**Os02g0126700 (Small nuclear ribonucleoprotein E), Oryza sativa**

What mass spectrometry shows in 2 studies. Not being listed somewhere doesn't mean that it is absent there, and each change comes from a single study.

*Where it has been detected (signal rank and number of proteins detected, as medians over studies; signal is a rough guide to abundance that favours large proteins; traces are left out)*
- shoot: rank 1200 of 4300 (1 study)
- shoot (Oryza sativa with Rhizoctonia solani): rank 1300 of 4300 (1 study)
- seed: rank 2500 of 6000 (1 study)

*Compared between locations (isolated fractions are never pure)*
- Oryza sativa; seed vs leaf: 4.2x higher (n=3)